== Rattus norvegicus Ubiquitin-like protein ATG12 (Atg12) [Q2TBJ5] ==

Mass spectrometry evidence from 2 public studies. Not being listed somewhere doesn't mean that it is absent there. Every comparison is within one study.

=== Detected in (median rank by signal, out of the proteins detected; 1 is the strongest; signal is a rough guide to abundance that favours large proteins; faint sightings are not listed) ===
neurointermediate lobe of pituitary | #3700 of 6800 (1 study)
INS-1E cells | #6100 of 10000 (1 study)

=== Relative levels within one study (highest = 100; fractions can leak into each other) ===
fractions of INS-1E cells: cytoplasm 100, whole 27, membranes 5, nucleus 5

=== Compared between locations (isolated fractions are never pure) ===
cytoplasm vs total lysate, in Rattus norvegicus INS-1E cells: 2.8x higher (n=3)